== Interaction partners of the short ATG7(2) isoform expressed in Atg7 knockout mouse embryonic fibroblasts: FLAG pull-down versus empty vector ==

ATG7 activates ATG12 and LC3/GABARAP proteins for autophagy, but its short isoform ATG7(2) cannot support LC3/GABARAP lipidation. FLAG-tagged ATG7(2) was expressed on doxycycline induction in mouse embryonic fibroblasts lacking endogenous Atg7 and purified on anti-FLAG beads. Co-purifying proteins were compared with anti-FLAG pull-downs from the same knockout cells carrying an empty vector.

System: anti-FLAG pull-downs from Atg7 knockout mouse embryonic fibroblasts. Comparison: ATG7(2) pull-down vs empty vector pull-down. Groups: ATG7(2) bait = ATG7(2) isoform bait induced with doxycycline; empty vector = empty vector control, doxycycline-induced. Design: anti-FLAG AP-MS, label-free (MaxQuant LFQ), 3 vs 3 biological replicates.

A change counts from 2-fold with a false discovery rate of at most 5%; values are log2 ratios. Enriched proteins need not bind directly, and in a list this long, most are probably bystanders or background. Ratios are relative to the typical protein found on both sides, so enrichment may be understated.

Of 1546 proteins tested, 258 were enriched.

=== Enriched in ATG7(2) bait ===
Atg7 (Ubiquitin-like modifier-activating enzyme ATG7) [Q9D906]: +7.9, 3/3 agree; Atg3 (Ubiquitin-like-conjugating enzyme ATG3) [Q9CPX6]: +7.4, 3/3 agree; Sqor (Sulfide:quinone oxidoreductase, mitochondrial) [Q9R112]: +4.8, 3/3 agree; Fkbp5 (Peptidyl-prolyl cis-trans isomerase FKBP5) [Q64378]: +4.2, 3/3 agree; Tuba4a (Tubulin alpha-4A chain) [P68368]: +4.1, 3/3 agree; Ndufa4 (Cytochrome c oxidase subunit NDUFA4) [Q62425]: +4.0, 3/3 agree; Nisch (Nischarin) [Q80TM9]: +4.0, 3/3 agree; Cbr4 (3-oxoacyl-[acyl-carrier-protein] reductase) [Q91VT4]: +3.9, 3/3 agree; Dnajb12 (DnaJ homolog subfamily B member 12) [Q9QYI4]: +3.6, 3/3 agree; Vps4a (Vacuolar protein sorting-associated protein 4A) [Q8VEJ9]: +3.5, 3/3 agree; RtcA (RNA 3'-terminal phosphate cyclase) [Q9D7H3]: +3.3, 3/3 agree; Vwa8 (von Willebrand factor A domain-containing protein 8) [Q8CC88]: +3.1, 3/3 agree; Dpm1 (Dolichol-phosphate mannosyltransferase subunit 1) [O70152]: +3.1, 3/3 agree; Sparc (SPARC) [P07214]: +3.0, 3/3 agree; Dnajc10 (DnaJ homolog subfamily C member 10) [Q9DC23]: +3.0, 3/3 agree; Rcn1 (Reticulocalbin-1) [Q05186]: +3.0, 3/3 agree; Cdkn2a (Tumor suppressor ARF) [Q64364]: +3.0, 3/3 agree; Snap47 (Synaptosomal-associated protein 47) [Q8R570]: +2.9, 3/3 agree; Tubb2a (Tubulin beta-2A chain) [Q7TMM9]: +2.9, 3/3 agree; Dnaja1 (DnaJ homolog subfamily A member 1) [P63037]: +2.9, 3/3 agree; Pgam5 (Serine/threonine-protein phosphatase PGAM5, mitochondrial) [Q8BX10]: +2.8, 3/3 agree; Mtr (Methionine synthase) [A6H5Y3]: +2.8, 3/3 agree; Aifm1 (Apoptosis-inducing factor 1, mitochondrial) [Q9Z0X1]: +2.8, 3/3 agree; Sucla2 (Succinate--CoA ligase [ADP-forming] subunit beta, mitochondrial) [Q9Z2I9]: +2.8, 3/3 agree; Tubb5 (Tubulin beta-5 chain) [P99024]: +2.8, 3/3 agree.
Acaa2 (3-ketoacyl-CoA thiolase, mitochondrial) [Q8BWT1]: +2.8, 3/3 agree; Polr2c (DNA-directed RNA polymerase II subunit RPB3) [P97760]: +2.7, 3/3 agree; Cox5b (Cytochrome c oxidase subunit 5B, mitochondrial) [P19536]: +2.7, 3/3 agree; Pcolce (Procollagen C-endopeptidase enhancer 1) [Q61398]: +2.7, 3/3 agree; Hspa1a/Hspa1b (Heat shock 70 kDa protein 1A) [Q61696]: +2.7, 3/3 agree; Sdf2l1 (Stromal cell-derived factor 2-like protein 1) [Q9ESP1]: +2.7, 3/3 agree; Acsl5 (Long-chain-fatty-acid--CoA ligase 5) [Q8JZR0]: +2.6, 3/3 agree; Dynlrb1 (Dynein light chain roadblock-type 1) [P62627]: +2.6, 3/3 agree; Map2k7 (Dual specificity mitogen-activated protein kinase kinase 7) [Q8CE90]: +2.6, 3/3 agree; Ndufa8 (NADH dehydrogenase [ubiquinone] 1 alpha subcomplex subunit 8) [Q9DCJ5]: +2.6, 3/3 agree; Timm50 (Mitochondrial import inner membrane translocase subunit TIM50) [Q9D880]: +2.6, 3/3 agree; Tubb3 (Tubulin beta-3 chain) [Q9ERD7]: +2.5, 3/3 agree; Tubb6 (Tubulin beta-6 chain) [Q922F4]: +2.5, 3/3 agree; Raf1 (RAF proto-oncogene serine/threonine-protein kinase) [Q99N57]: +2.4, 3/3 agree; Dnajc7 (DnaJ homolog subfamily C member 7) [Q9QYI3]: +2.4, 3/3 agree; Yme1l1 (ATP-dependent zinc metalloprotease YME1L1) [O88967]: +2.4, 3/3 agree; Pfkp (ATP-dependent 6-phosphofructokinase, platelet type) [Q9WUA3]: +2.4, 3/3 agree; Suclg1 (Succinate--CoA ligase [ADP/GDP-forming] subunit alpha, mitochondrial) [Q9WUM5]: +2.4, 3/3 agree; Dnaja2 (DnaJ homolog subfamily A member 2) [Q9QYJ0]: +2.3, 3/3 agree; Pycr1 (Pyrroline-5-carboxylate reductase 1, mitochondrial) [Q922W5]: +2.3, 3/3 agree; Mad2l1 (Mitotic spindle assembly checkpoint protein MAD2A) [Q9Z1B5]: +2.3, 3/3 agree; Tubb4b/Tubb4a (Tubulin beta-4B chain) [P68372]: +2.3, 3/3 agree; Tuba1b (Tubulin alpha-1B chain) [P05213]: +2.3, 3/3 agree; Sec61b (Protein transport protein Sec61 subunit beta) [Q9CQS8]: +2.2, 3/3 agree; Tmx3 (Protein disulfide-isomerase TMX3) [Q8BXZ1]: +2.1, 3/3 agree.
Ube3c (Ubiquitin-protein ligase E3C) [Q80U95]: +2.1, 3/3 agree; Tuba1c/Tuba8 (Tubulin alpha-1C chain) [P68373]: +2.1, 3/3 agree; Dnajb11 (DnaJ homolog subfamily B member 11) [Q99KV1]: +2.1, 3/3 agree; Tubb2b (Tubulin beta-2B chain) [Q9CWF2]: +2.1, 3/3 agree; Hspa8 (Heat shock cognate 71 kDa protein) [P63017]: +2.1, 3/3 agree; Tubg2/Tubg1 (Tubulin gamma-2 chain) [Q8VCK3]: +2.1, 3/3 agree; Ndufb10 (NADH dehydrogenase [ubiquinone] 1 beta subcomplex subunit 10) [Q9DCS9]: +2.0, 3/3 agree; Septin8 (Septin-8) [Q8CHH9]: +2.0, 2/2 agree; Heatr6 (HEAT repeat-containing protein 6) [Q6P1G0]: +2.0, 3/3 agree; Crtap (Cartilage-associated protein) [Q9CYD3]: +2.0, 3/3 agree; Gcn1 (Stalled ribosome sensor GCN1) [E9PVA8]: +2.0, 3/3 agree; Cdc42ep1 (Cdc42 effector protein 1) [Q91W92]: +1.9, 3/3 agree; Ndufa13 (NADH dehydrogenase [ubiquinone] 1 alpha subcomplex subunit 13) [Q9ERS2]: +1.9, 3/3 agree; Ipo9 (Importin-9) [Q91YE6]: +1.9, 3/3 agree; Atxn10 (Ataxin-10) [P28658]: +1.9, 3/3 agree; Slc25a22 (Mitochondrial glutamate carrier 1) [Q9D6M3]: +1.9, 3/3 agree; Cox5a (Cytochrome c oxidase subunit 5A, mitochondrial) [P12787]: +1.8, 3/3 agree; Sh3bp4 (SH3 domain-binding protein 4) [Q921I6]: +1.8, 3/3 agree; Lox (Protein-lysine 6-oxidase) [P28301]: +1.8, 3/3 agree; Slc25a10 (Mitochondrial dicarboxylate carrier) [Q9QZD8]: +1.8, 3/3 agree; Slc25a11 (Mitochondrial 2-oxoglutarate/malate carrier protein) [Q9CR62]: +1.8, 3/3 agree; Sdf4 (45 kDa calcium-binding protein) [Q61112]: +1.8, 3/3 agree; Egfr (Epidermal growth factor receptor) [Q01279]: +1.8, 3/3 agree; Pdhb (Pyruvate dehydrogenase E1 component subunit beta, mitochondrial) [Q9D051]: +1.8, 3/3 agree; Pdlim5 (PDZ and LIM domain protein 5) [Q8CI51]: +1.8, 3/3 agree.
Alg2 (Alpha-1,3/1,6-mannosyltransferase ALG2) [Q9DBE8]: +1.8, 3/3 agree; Tgfb1i1 (Transforming growth factor beta-1-induced transcript 1 protein) [Q62219]: +1.8, 3/3 agree; Far1 (Fatty acyl-CoA reductase 1) [Q922J9]: +1.7, 3/3 agree; Rfc4 (Replication factor C subunit 4) [Q99J62]: +1.7, 3/3 agree; Sp1 (Transcription factor Sp1) [O89090]: +1.7, 3/3 agree; Scd3/Scd1/Scd2 (Acyl-CoA desaturase 3) [Q99PL7]: +1.7, 3/3 agree; Babam1 (BRISC and BRCA1-A complex member 1) [Q3UI43]: +1.7, 3/3 agree; Stub1 (E3 ubiquitin-protein ligase CHIP) [Q9WUD1]: +1.7, 3/3 agree; Ipo4 (Importin-4) [Q8VI75]: +1.7, 3/3 agree; Trip13 (Pachytene checkpoint protein 2 homolog) [Q3UA06]: +1.7, 3/3 agree; Arf4 (ADP-ribosylation factor 4) [P61750]: +1.7, 3/3 agree; Ajuba (LIM domain-containing protein ajuba) [Q91XC0]: +1.7, 3/3 agree; Araf (Serine/threonine-protein kinase A-Raf) [P04627]: +1.7, 3/3 agree; Tufm (Elongation factor Tu, mitochondrial) [Q8BFR5]: +1.7, 3/3 agree; Trip6 (Thyroid receptor-interacting protein 6) [Q9Z1Y4]: +1.6, 3/3 agree; Notch2 (Neurogenic locus notch homolog protein 2) [O35516]: +1.6, 3/3 agree; Asph (Aspartyl/asparaginyl beta-hydroxylase) [Q8BSY0]: +1.6, 3/3 agree; Polr2a (DNA-directed RNA polymerase II subunit RPB1) [P08775]: +1.6, 3/3 agree; Mybbp1a (Myb-binding protein 1A) [Q7TPV4]: +1.6, 3/3 agree; Cdc16 (Cell division cycle protein 16 homolog) [Q8R349]: +1.6, 3/3 agree; Etfa (Electron transfer flavoprotein subunit alpha, mitochondrial) [Q99LC5]: +1.6, 3/3 agree; Hax1 (HCLS1-associated protein X-1) [O35387]: +1.6, 3/3 agree; Clpx (ATP-dependent clpX-like chaperone, mitochondrial) [Q9JHS4]: +1.6, 3/3 agree; Fads2 (Acyl-CoA 6-desaturase) [Q9Z0R9]: +1.5, 3/3 agree; Poldip2 (Polymerase delta-interacting protein 2) [Q91VA6]: +1.5, 3/3 agree.
Rcn2 (Reticulocalbin-2) [Q8BP92]: +1.5, 3/3 agree; Sdf2 (Stromal cell-derived factor 2) [Q9DCT5]: +1.5, 3/3 agree; Afg3l2 (Mitochondrial inner membrane m-AAA protease component AFG3L2) [Q8JZQ2]: +1.5, 3/3 agree; Trim35 (E3 ubiquitin-protein ligase TRIM35) [Q8C006]: +1.5, 3/3 agree; Faf2 (FAS-associated factor 2) [Q3TDN2]: +1.5, 3/3 agree; Grn (Progranulin) [P28798]: +1.5, 3/3 agree; Rrm2 (Ribonucleoside-diphosphate reductase subunit M2) [P11157]: +1.5, 3/3 agree; Trim32 (E3 ubiquitin-protein ligase TRIM32) [Q8CH72]: +1.5, 3/3 agree; Nubp2 (Cytosolic Fe-S cluster assembly factor NUBP2) [Q9R061]: +1.5, 3/3 agree; Etfb (Electron transfer flavoprotein subunit beta) [Q9DCW4]: +1.5, 2/2 agree; Pon2 (Serum paraoxonase/arylesterase 2) [Q62086]: +1.4, 3/3 agree; Fkbp8 (Peptidyl-prolyl cis-trans isomerase FKBP8) [O35465]: +1.4, 3/3 agree; Sar1b (Small COPII coat GTPase SAR1B) [Q9CQC9]: +1.4, 3/3 agree; Pdcd2 (Programmed cell death protein 2) [P46718]: +1.4, 3/3 agree; Chp1 (Calcineurin B homologous protein 1) [P61022]: +1.4, 3/3 agree; Mtmr3 (Phosphatidylinositol-3,5-bisphosphate 3-phosphatase MTMR3) [Q8K296]: +1.4, 2/2 agree; Tor1aip2 (Torsin-1A-interacting protein 2) [Q8BYU6]: +1.4, 3/3 agree; Fmr1/Fxr2/Fxr1 (Fragile X messenger ribonucleoprotein 1) [P35922]: +1.4, 3/3 agree; Fbxo6 (F-box only protein 6) [Q9QZN4]: +1.4, 3/3 agree; Hells (Lymphocyte-specific helicase) [Q60848]: +1.4, 3/3 agree; Pdlim7 (PDZ and LIM domain protein 7) [Q3TJD7]: +1.4, 3/3 agree; Pycr2 (Pyrroline-5-carboxylate reductase 2) [Q922Q4]: +1.4, 3/3 agree; Mmp14 (Matrix metalloproteinase-14) [P53690]: +1.4, 3/3 agree; Pold1 (DNA polymerase delta catalytic subunit) [P52431]: +1.4, 3/3 agree; Psma2 (Proteasome subunit alpha type-2) [P49722]: +1.4, 3/3 agree.
Msto1 (Protein misato homolog 1) [Q2YDW2]: +1.4, 3/3 agree; Armc6 (Armadillo repeat-containing protein 6) [Q8BNU0]: +1.4, 3/3 agree; Sec61a1/Sec61a2 (Protein transport protein Sec61 subunit alpha isoform 1) [P61620]: +1.3, 3/3 agree; Fkbp9 (Peptidyl-prolyl cis-trans isomerase FKBP9) [Q9Z247]: +1.3, 3/3 agree; Ttc1 (Tetratricopeptide repeat protein 1) [Q91Z38]: +1.3, 3/3 agree; Fads1 (Acyl-CoA (8-3)-desaturase) [Q920L1]: +1.3, 3/3 agree; Mcu (Calcium uniporter protein, mitochondrial) [Q3UMR5]: +1.3, 3/3 agree; Ccdc47 (PAT complex subunit CCDC47) [Q9D024]: +1.3, 3/3 agree; Mthfd2 (Bifunctional methylenetetrahydrofolate dehydrogenase/cyclohydrolase, mitochondrial) [P18155]: +1.3, 3/3 agree; Scpep1 (Retinoid-inducible serine carboxypeptidase) [Q920A5]: +1.3, 3/3 agree; Ssr1 (Translocon-associated protein subunit alpha) [Q9CY50]: +1.3, 3/3 agree; Aldh3a2 (Aldehyde dehydrogenase family 3 member A2) [P47740]: +1.3, 3/3 agree; Sptlc2 (Serine palmitoyltransferase 2) [P97363]: +1.3, 3/3 agree; Fkbp10 (Peptidyl-prolyl cis-trans isomerase FKBP10) [Q61576]: +1.3, 3/3 agree; Eci1 (Enoyl-CoA delta isomerase 1, mitochondrial) [P42125]: +1.3, 3/3 agree; Arl1 (ADP-ribosylation factor-like protein 1) [P61211]: +1.3, 3/3 agree; Dnaaf5 (Dynein axonemal assembly factor 5) [B9EJR8]: +1.3, 2/2 agree; Timm44 (Mitochondrial import inner membrane translocase subunit TIM44) [O35857]: +1.3, 3/3 agree; Fstl1 (Follistatin-related protein 1) [Q62356]: +1.3, 3/3 agree; H2-D1/H2-L (H-2 class I histocompatibility antigen, D-B alpha chain) [P01899]: +1.3, 3/3 agree; Uqcrfs1 (Cytochrome b-c1 complex subunit Rieske, mitochondrial) [Q9CR68]: +1.2, 3/3 agree; Tes (Testin) [P47226]: +1.2, 3/3 agree; Hk1 (Hexokinase-1) [P17710]: +1.2, 3/3 agree; Uck2 (Uridine-cytidine kinase 2) [Q99PM9]: +1.2, 3/3 agree; Rex1bd (Required for excision 1-B domain-containing protein) [Q9CYZ6]: +1.2, 3/3 agree.
Srprb (Signal recognition particle receptor subunit beta) [P47758]: +1.2, 3/3 agree; Ppp2r1b (Serine/threonine-protein phosphatase 2A 65 kDa regulatory subunit A beta isoform) [Q7TNP2]: +1.2, 3/3 agree; Sfxn3 (Sideroflexin-3) [Q91V61]: +1.2, 3/3 agree; Bag3 (BAG family molecular chaperone regulator 3) [Q9JLV1]: +1.2, 3/3 agree; Tmx1 (Thioredoxin-related transmembrane protein 1) [Q8VBT0]: +1.2, 3/3 agree; Copb1 (Coatomer subunit beta) [Q9JIF7]: +1.2, 3/3 agree; Cyp20a1 (Cytochrome P450 20A1) [Q8BKE6]: +1.2, 3/3 agree; Arcn1 (Coatomer subunit delta) [Q5XJY5]: +1.2, 3/3 agree; Oga (Protein O-GlcNAcase) [Q9EQQ9]: +1.2, 3/3 agree; Pam16 (Mitochondrial import inner membrane translocase subunit TIM16) [Q9CQV1]: +1.2, 3/3 agree; Sco2 (Protein SCO2 homolog, mitochondrial) [Q8VCL2]: +1.2, 3/3 agree; Ndufs3 (NADH dehydrogenase [ubiquinone] iron-sulfur protein 3, mitochondrial) [Q9DCT2]: +1.2, 3/3 agree; Hook3 (Protein Hook homolog 3) [Q8BUK6]: +1.2, 3/3 agree; Rab5b (Ras-related protein Rab-5B) [P61021]: +1.2, 3/3 agree; Map2k3 (Dual specificity mitogen-activated protein kinase kinase 3) [O09110]: +1.2, 3/3 agree; Ddhd2 (Triacylglycerol hydrolase DDHD2) [Q80Y98]: +1.2, 3/3 agree; Umps (Uridine 5'-monophosphate synthase) [P13439]: +1.2, 3/3 agree; Map1b (Microtubule-associated protein 1B) [P14873]: +1.2, 3/3 agree; Ltn1 (E3 ubiquitin-protein ligase listerin) [Q6A009]: +1.2, 3/3 agree; Psmd9 (26S proteasome non-ATPase regulatory subunit 9) [Q9CR00]: +1.1, 3/3 agree; Polr2b (DNA-directed RNA polymerase II subunit RPB2) [Q8CFI7]: +1.1, 3/3 agree; Pcbp1 (Poly(rC)-binding protein 1) [P60335]: +1.1, 3/3 agree; Msh2 (DNA mismatch repair protein Msh2) [P43247]: +1.1, 3/3 agree; Scfd1 (Sec1 family domain-containing protein 1) [Q8BRF7]: +1.1, 3/3 agree; Pdhx (Pyruvate dehydrogenase protein X component, mitochondrial) [Q8BKZ9]: +1.1, 3/3 agree.
Lonp1 (Lon protease homolog, mitochondrial) [Q8CGK3]: +1.1, 3/3 agree; Ecpas (Proteasome adapter and scaffold protein ECM29) [Q6PDI5]: +1.1, 3/3 agree; Mlf2 (Myeloid leukemia factor 2) [Q99KX1]: +1.1, 3/3 agree; Sacm1l (Phosphatidylinositol-3-phosphatase SAC1) [Q9EP69]: +1.1, 3/3 agree; Copg1 (Coatomer subunit gamma-1) [Q9QZE5]: +1.1, 3/3 agree; Smpd4 (Sphingomyelin phosphodiesterase 4) [Q6ZPR5]: +1.1, 3/3 agree; Col6a1 (Collagen alpha-1(VI) chain) [Q04857]: +1.1, 3/3 agree; Nob1 (RNA-binding protein NOB1) [Q8BW10]: +1.1, 3/3 agree; Suclg2 (Succinate--CoA ligase [GDP-forming] subunit beta, mitochondrial) [Q9Z2I8]: +1.1, 3/3 agree; Sptlc1 (Serine palmitoyltransferase 1) [O35704]: +1.1, 3/3 agree; Zfpl1 (Zinc finger protein-like 1) [Q9DB43]: +1.1, 3/3 agree; Ankrd52 (Serine/threonine-protein phosphatase 6 regulatory ankyrin repeat subunit C) [Q8BTI7]: +1.1, 2/2 agree; Stat3 (Signal transducer and activator of transcription 3) [P42227]: +1.1, 3/3 agree; Psap (Prosaposin) [Q61207]: +1.1, 3/3 agree; Poldip3 (Polymerase delta-interacting protein 3) [Q8BG81]: +1.1, 3/3 agree; Ilk (Scaffold protein ILK) [O55222]: +1.1, 3/3 agree; Ctsb (Cathepsin B) [P10605]: +1.0, 3/3 agree; Copa (Coatomer subunit alpha) [Q8CIE6]: +1.0, 3/3 agree; Igbp1 (Immunoglobulin-binding protein 1) [Q61249]: +1.0, 3/3 agree; Dcaf8 (DDB1- and CUL4-associated factor 8) [Q8N7N5]: +1.0, 3/3 agree; Col6a2 (Collagen alpha-2(VI) chain) [Q02788]: +1.0, 3/3 agree; Ptges3 (Prostaglandin E synthase 3) [Q9R0Q7]: +1.0, 3/3 agree; Pla2g4a (Cytosolic phospholipase A2) [P47713]: +1.0, 3/3 agree; Fis1 (Mitochondrial fission 1 protein) [Q9CQ92]: +1.0, 3/3 agree.

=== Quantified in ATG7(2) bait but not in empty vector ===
Dnaja4 (DnaJ homolog subfamily A member 4) [Q9JMC3]: 3/3 replicates; Trafd1 (TRAF-type zinc finger domain-containing protein 1) [Q3UDK1]: 3/3 replicates; Tpr (Nucleoprotein TPR) [F6ZDS4]: 3/3 replicates; Efemp2 (EGF-containing fibulin-like extracellular matrix protein 2) [Q9WVJ9]: 3/3 replicates; Nxt1/Nxt2 (NTF2-related export protein 1) [Q9QZV9]: 3/3 replicates; Tbc1d22a (TBC1 domain family member 22A) [Q8R5A6]: 3/3 replicates; Maged1 (Melanoma-associated antigen D1) [Q9QYH6]: 3/3 replicates; Ctu2 (Cytoplasmic tRNA 2-thiolation protein 2) [Q3U308]: 3/3 replicates; Rbfox2/Rbfox3/Rbfox1 (RNA binding protein fox-1 homolog 2) [Q8BP71]: 3/3 replicates; Rabl2 (Rab-like protein 2A) [E9Q9D5]: 3/3 replicates; Cpt1a (Carnitine O-palmitoyltransferase 1, liver isoform) [P97742]: 3/3 replicates; Cnp (2',3'-cyclic-nucleotide 3'-phosphodiesterase) [P16330]: 3/3 replicates; Stx17 (Syntaxin-17) [Q9D0I4]: 3/3 replicates; Rlim (E3 ubiquitin-protein ligase RLIM) [Q9WTV7]: 3/3 replicates; Plxna1 (Plexin-A1) [P70206]: 3/3 replicates; Mms19 (MMS19 nucleotide excision repair protein homolog) [Q9D071]: 3/3 replicates; Rbm22 (Pre-mRNA-splicing factor RBM22) [Q8BHS3]: 3/3 replicates; Srgap3 (SLIT-ROBO Rho GTPase-activating protein 3) [Q812A2]: 3/3 replicates.
Gpd1l (Glycerol-3-phosphate dehydrogenase 1-like protein) [Q3ULJ0]: 3/3 replicates; Ptpmt1 (Phosphatidylglycerophosphatase and protein-tyrosine phosphatase 1) [Q66GT5]: 3/3 replicates; Fastkd5 (FAST kinase domain-containing protein 5, mitochondrial) [Q7TMV3]: 3/3 replicates; Hspa12b (Heat shock 70 kDa protein 12B) [Q9CZJ2]: 3/3 replicates; Itm2b (Integral membrane protein 2B) [O89051]: 3/3 replicates; Mogs (Mannosyl-oligosaccharide glucosidase) [Q80UM7]: 3/3 replicates; Cnot1 (CCR4-NOT transcription complex subunit 1) [Q6ZQ08]: 3/3 replicates; Slc7a11 (Cystine/glutamate transporter) [Q9WTR6]: 3/3 replicates; Nop58 (Nucleolar protein 58) [Q6DFW4]: 3/3 replicates; Loxl1 (Lysyl oxidase homolog 1) [P97873]: 3/3 replicates; Ndufa9 (NADH dehydrogenase [ubiquinone] 1 alpha subcomplex subunit 9, mitochondrial) [Q9DC69]: 3/3 replicates; Uqcc3 (Ubiquinol-cytochrome-c reductase complex assembly factor 3) [Q8K2T4]: 3/3 replicates; Otulin (Ubiquitin thioesterase otulin) [Q3UCV8]: 3/3 replicates; Ift27 (Intraflagellar transport protein 27 homolog) [Q9D0P8]: 3/3 replicates; Timp2 (Metalloproteinase inhibitor 2) [P25785]: 3/3 replicates; Cux1 (Protein CASP) [P70403]: 3/3 replicates; Map1s (Microtubule-associated protein 1S) [Q8C052]: 3/3 replicates; Ndufa10 (NADH dehydrogenase [ubiquinone] 1 alpha subcomplex subunit 10, mitochondrial) [Q99LC3]: 3/3 replicates.
Ndufaf1 (Complex I intermediate-associated protein 30, mitochondrial) [Q9CWX2]: 3/3 replicates; Denr (Density-regulated protein) [Q9CQJ6]: 3/3 replicates; Rhob (Rho-related GTP-binding protein RhoB) [P62746]: 3/3 replicates; Inf2 (Inverted formin-2) [Q0GNC1]: 3/3 replicates; Bag1 (BAG family molecular chaperone regulator 1) [Q60739]: 3/3 replicates; Hspa2 (Heat shock-related 70 kDa protein 2) [P17156]: 3/3 replicates; Chaf1b (Chromatin assembly factor 1 subunit B) [Q9D0N7]: 3/3 replicates; Ccar2 (Cell cycle and apoptosis regulator protein 2) [Q8VDP4]: 3/3 replicates; Klhl22 (Kelch-like protein 22) [Q99JN2]: 3/3 replicates; Cisd2 (CDGSH iron-sulfur domain-containing protein 2) [Q9CQB5]: 3/3 replicates; Dnal4 (Dynein axonemal light chain 4) [Q9DCM4]: 3/3 replicates; Fnta (Protein farnesyltransferase/geranylgeranyltransferase type-1 subunit alpha) [Q61239]: 3/3 replicates; Shcbp1 (SHC SH2 domain-binding protein 1) [Q9Z179]: 3/3 replicates; Sfxn2 (Sideroflexin-2) [Q925N2]: 3/3 replicates; Smad5/Smad3/Smad9/… (Mothers against decapentaplegic homolog 5) [P97454]: 3/3 replicates; Lpcat1 (Lysophosphatidylcholine acyltransferase 1) [Q3TFD2]: 3/3 replicates; Atg10 (Ubiquitin-like-conjugating enzyme ATG10) [Q8R1P4]: 3/3 replicates; Hacd3 (Very-long-chain (3R)-3-hydroxyacyl-CoA dehydratase 3) [Q8K2C9]: 3/3 replicates.
Ptx3 (Pentraxin-related protein PTX3) [P48759]: 3/3 replicates; Mastl (Serine/threonine-protein kinase greatwall) [Q8C0P0]: 3/3 replicates; Coq3 (Ubiquinone biosynthesis O-methyltransferase, mitochondrial) [Q8BMS4]: 3/3 replicates; Nampt (Nicotinamide phosphoribosyltransferase) [Q99KQ4]: 3/3 replicates; Ptov1 (Prostate tumor-overexpressed gene 1 protein homolog) [Q91VU8]: 3/3 replicates.

ATG7(2) still co-purifies Atg3. Many of the other enriched proteins are mitochondrial, including Sqor, Ndufa4, Cox5b, Sucla2, Acaa2, Aifm1, Pgam5 and Sco2, alongside DnaJ chaperones and tubulins. Some secreted fibroblast proteins such as Sparc and Pcolce are also enriched, and these may be less specific partners.